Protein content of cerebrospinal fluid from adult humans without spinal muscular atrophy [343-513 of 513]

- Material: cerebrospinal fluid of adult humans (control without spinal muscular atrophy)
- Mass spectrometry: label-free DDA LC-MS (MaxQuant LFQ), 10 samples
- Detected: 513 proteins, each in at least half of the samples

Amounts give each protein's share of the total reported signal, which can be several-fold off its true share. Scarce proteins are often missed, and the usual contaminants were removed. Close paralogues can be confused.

343. IDS	56 ppm, seen in 8 of 10
344. ICOSLG	56 ppm, seen in 9 of 10
345. CELSR2	56 ppm, seen in 8 of 10
346. CTSB	55 ppm
347. CTSL	55 ppm, seen in 8 of 10
348. IGHV3-74/IGHV3-66/IGHV3-30-3/…	55 ppm, seen in 6 of 10
349. CYCS	54 ppm, seen in 9 of 10
350. PGK1	54 ppm, seen in 8 of 10
351. HPR	54 ppm
352. FBLN2	54 ppm, seen in 6 of 10
353. APOB	54 ppm, seen in 9 of 10
354. EFEMP2	53 ppm, seen in 8 of 10
355. CPVL	52 ppm, seen in 9 of 10
356. COL3A1	52 ppm, seen in 8 of 10
357. HEXA	52 ppm, seen in 9 of 10
358. APOL1	52 ppm
359. RGMB	51 ppm
360. ANG	51 ppm
361. IGHD	51 ppm, seen in 6 of 10
362. IGFBP5	50 ppm, seen in 8 of 10
363. CNTN4	50 ppm, seen in 8 of 10
364. PTPRN2	50 ppm, seen in 5 of 10
365. MEGF10	49 ppm, seen in 5 of 10
366. LDHA	49 ppm, seen in 8 of 10
367. GALNT2	48 ppm, seen in 8 of 10
368. PCDH1	48 ppm, seen in 8 of 10
369. SDF4	47 ppm, seen in 6 of 10
370. CANT1	47 ppm, seen in 9 of 10
371. FETUB	46 ppm, seen in 7 of 10
372. SHBG	46 ppm, seen in 9 of 10
373. FGFR2	46 ppm, seen in 9 of 10
374. TNFRSF21	46 ppm, seen in 8 of 10
375. MASP1	45 ppm, seen in 8 of 10
376. C1QTNF3	45 ppm, seen in 8 of 10
377. KIT	45 ppm, seen in 8 of 10
378. PRDX1	44 ppm, seen in 9 of 10
379. DCN	43 ppm, seen in 9 of 10
380. ATP6AP2	43 ppm, seen in 8 of 10
381. SCRG1	42 ppm, seen in 5 of 10
382. PRDX2	42 ppm, seen in 8 of 10
383. COLEC12	42 ppm, seen in 7 of 10
384. ADGRL3	42 ppm, seen in 7 of 10
385. PTPRF	42 ppm, seen in 8 of 10
386. DCC	42 ppm, seen in 8 of 10
387. PTN	41 ppm, seen in 5 of 10
388. CADM2	41 ppm, seen in 8 of 10
389. CDH6	41 ppm, seen in 9 of 10
390. SEMA4B	40 ppm, seen in 9 of 10
391. SOD2	40 ppm, seen in 9 of 10
392. GLDN	39 ppm, seen in 9 of 10
393. JCHAIN	39 ppm, seen in 6 of 10
394. IGKV2-28/IGKV2D-28/IGKV2-40/…	39 ppm, seen in 8 of 10
395. C1QA	39 ppm, seen in 6 of 10
396. CD55	39 ppm, seen in 7 of 10
397. GSTP1	38 ppm, seen in 8 of 10
398. PLXDC1	38 ppm, seen in 8 of 10
399. MFGE8	38 ppm, seen in 8 of 10
400. SEMA3G	37 ppm, seen in 8 of 10
401. TGFBR3	37 ppm, seen in 9 of 10
402. FUCA1	37 ppm, seen in 7 of 10
403. CLEC11A	36 ppm, seen in 8 of 10
404. PROC	36 ppm, seen in 9 of 10
405. GPC1	35 ppm, seen in 8 of 10
406. F9	35 ppm, seen in 8 of 10
407. C1QTNF5	35 ppm, seen in 6 of 10
408. AEBP1	35 ppm, seen in 9 of 10
409. DPP7	34 ppm, seen in 7 of 10
410. NECTIN1	34 ppm, seen in 9 of 10
411. PCMT1	34 ppm, seen in 7 of 10
412. DPP6	34 ppm, seen in 8 of 10
413. ADGRL1	34 ppm, seen in 7 of 10
414. GAPDH	33 ppm, seen in 7 of 10
415. MYDGF	33 ppm
416. CTSF	33 ppm, seen in 8 of 10
417. MANBA	33 ppm, seen in 8 of 10
418. TXN	33 ppm, seen in 8 of 10
419. NDRG2	32 ppm, seen in 8 of 10
420. PVR	32 ppm, seen in 8 of 10
421. CACHD1	31 ppm, seen in 8 of 10
422. SORL1	31 ppm, seen in 9 of 10
423. CBLN3	30 ppm, seen in 7 of 10
424. CTSC	30 ppm, seen in 8 of 10
425. GPLD1	30 ppm, seen in 9 of 10
426. LAMP1	30 ppm, seen in 8 of 10
427. CCN3	29 ppm, seen in 5 of 10
428. GFRA2	29 ppm, seen in 5 of 10
429. CBLN1	28 ppm, seen in 9 of 10
430. DBI	28 ppm, seen in 5 of 10
431. CLSTN3	28 ppm, seen in 5 of 10
432. THBS4	28 ppm, seen in 9 of 10
433. CPN2	27 ppm, seen in 8 of 10
434. PRG4	27 ppm, seen in 8 of 10
435. LINGO1	26 ppm, seen in 8 of 10
436. OLFML3	26 ppm, seen in 7 of 10
437. B3GNT2	25 ppm, seen in 8 of 10
438. TAGLN	25 ppm, seen in 7 of 10
439. PGAM1/PGAM4	25 ppm, seen in 7 of 10
440. MMRN2	25 ppm, seen in 5 of 10
441. ARMH4	24 ppm, seen in 5 of 10
442. IGKV1D-39/IGKV1-39	24 ppm, seen in 7 of 10
443. CA4	24 ppm, seen in 7 of 10
444. FRZB	24 ppm, seen in 6 of 10
445. PCDH9	24 ppm, seen in 7 of 10
446. BCHE	24 ppm, seen in 7 of 10
447. LTBP4	23 ppm, seen in 6 of 10
448. BASP1	23 ppm, seen in 5 of 10
449. SMPDL3B	23 ppm, seen in 8 of 10
450. MAN2A1	23 ppm, seen in 7 of 10
451. GANAB	23 ppm, seen in 8 of 10
452. YWHAZ	22 ppm, seen in 6 of 10
453. DNER	22 ppm, seen in 5 of 10
454. CANX	21 ppm, seen in 8 of 10
455. LBP	21 ppm, seen in 7 of 10
456. SLC3A2	21 ppm, seen in 5 of 10
457. SLITRK4	20 ppm, seen in 7 of 10
458. CAMK2A	20 ppm, seen in 6 of 10
459. NLGN1/NLGN4Y/NLGN4X	20 ppm, seen in 6 of 10
460. CHRDL1	19 ppm, seen in 7 of 10
461. FOLR2	19 ppm, seen in 5 of 10
462. MINPP1	19 ppm, seen in 6 of 10
463. ANGPTL7	19 ppm, seen in 8 of 10
464. HTRA1	19 ppm, seen in 7 of 10
465. COL15A1	18 ppm, seen in 6 of 10
466. LAMA2	18 ppm, seen in 7 of 10
467. C4BPA	18 ppm, seen in 5 of 10
468. PCDHAC2	17 ppm, seen in 6 of 10
469. MRC1	17 ppm, seen in 5 of 10
470. IGKV1-8/IGKV1-9	17 ppm, seen in 6 of 10
471. IGFBP4	17 ppm, seen in 5 of 10
472. CALB1	16 ppm, seen in 6 of 10
473. LAMC1	16 ppm, seen in 5 of 10
474. RGMA	15 ppm, seen in 5 of 10
475. THBS2	15 ppm, seen in 5 of 10
476. PCDH17	15 ppm, seen in 6 of 10
477. SGCE	15 ppm, seen in 6 of 10
478. GAS6	14 ppm, seen in 6 of 10
479. PCSK2	14 ppm, seen in 7 of 10
480. MSN	14 ppm, seen in 6 of 10
481. NRP1	13 ppm, seen in 5 of 10
482. ADA2	13 ppm, seen in 6 of 10
483. XXYLT1	13 ppm, seen in 7 of 10
484. IGLV6-57	12 ppm, seen in 5 of 10
485. DDR1	12 ppm, seen in 6 of 10
486. CNTN6	11 ppm, seen in 5 of 10
487. PARK7	11 ppm, seen in 6 of 10
488. FGFR3	11 ppm, seen in 6 of 10
489. ENPP5	11 ppm, seen in 5 of 10
490. IGFBP3	11 ppm, seen in 5 of 10
491. EPHA5	10 ppm, seen in 5 of 10
492. CCL14	9.9 ppm, seen in 5 of 10
493. EPHA10	9.8 ppm, seen in 6 of 10
494. GOT2	9.6 ppm, seen in 5 of 10
495. LMAN1	9.6 ppm, seen in 5 of 10
496. PROCR	9.3 ppm, seen in 6 of 10
497. CLN5	9.2 ppm, seen in 5 of 10
498. CACNA2D2	9.1 ppm, seen in 5 of 10
499. CHST10	9.1 ppm, seen in 5 of 10
500. SELENOM	9 ppm, seen in 6 of 10
501. CHAD	9 ppm, seen in 5 of 10
502. DDAH1	8.8 ppm, seen in 5 of 10
503. CDH5	8.8 ppm, seen in 5 of 10
504. FSTL5	8.7 ppm, seen in 5 of 10
505. AP2B1	8.5 ppm, seen in 5 of 10
506. FBN1	8.2 ppm, seen in 5 of 10
507. PSAT1	7.7 ppm, seen in 5 of 10
508. MLEC	7.5 ppm, seen in 5 of 10
509. SMOC1	7.3 ppm, seen in 5 of 10
510. LAMB2	6.4 ppm, seen in 5 of 10
511. GDI1/GDI2	6.1 ppm, seen in 5 of 10
512. NUCB2	5.6 ppm, seen in 5 of 10
513. LCP1	4.8 ppm, seen in 5 of 10